Alpha-2-macroglobulin-like 1 (A2ml1), Rattus norvegicus

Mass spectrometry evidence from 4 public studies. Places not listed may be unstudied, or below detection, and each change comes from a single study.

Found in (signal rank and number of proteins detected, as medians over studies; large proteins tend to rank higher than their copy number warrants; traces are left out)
- saliva [#24 of 360 (1 study)]
- urine [#85 of 1900 (1 study)]
- submandibular gland [#140 of 4700 (1 study)]
- bronchoalveolar lavage fluid [#610 of 1100 (1 study)]